**Rubrerythrin (Amuc_0865) in Akkermansia muciniphila**

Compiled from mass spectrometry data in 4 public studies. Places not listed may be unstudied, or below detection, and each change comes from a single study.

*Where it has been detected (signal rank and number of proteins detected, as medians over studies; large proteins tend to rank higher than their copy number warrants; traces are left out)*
cultured cells | no. 270 of 950 (2 studies, 200 to 350)
feces (Mus musculus with Bacteroides caecimuris with Akkermansia muciniphila) | no. 1400 of 3900 (1 study)

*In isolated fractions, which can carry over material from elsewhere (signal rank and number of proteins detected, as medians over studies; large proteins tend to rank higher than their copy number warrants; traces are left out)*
cultured cells, EV-free supernatant | no. 190 of 1000 (1 study)

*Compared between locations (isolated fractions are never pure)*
secreted fractions of Akkermansia muciniphila culture medium; extracellular vesicles vs EV-free supernatant: quantified only in EV-free supernatant (n=3)